Title: Tc00.1047053506943.50 (Glyceraldehyde-3-phosphate dehydrogenase) in Trypanosoma cruzi

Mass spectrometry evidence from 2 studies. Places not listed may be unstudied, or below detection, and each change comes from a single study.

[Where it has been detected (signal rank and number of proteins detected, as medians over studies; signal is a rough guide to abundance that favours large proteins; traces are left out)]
* amastigotes | rank 16 of 4700 (1 study)
* trypomastigotes | rank 33 of 3400 (1 study)
* cultured cells | rank 26 of 1900 (1 study)
* cultured cells | rank 90 of 1900 (1 study)
* epimastigotes | rank 340 of 7500 (1 study)

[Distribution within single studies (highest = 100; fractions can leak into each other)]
* amastigotes 100, trypomastigotes 73, epimastigotes 9

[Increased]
* amastigote vs epimastigote stage — Trypanosoma cruzi CL Brener parasites — 11-fold (n=8)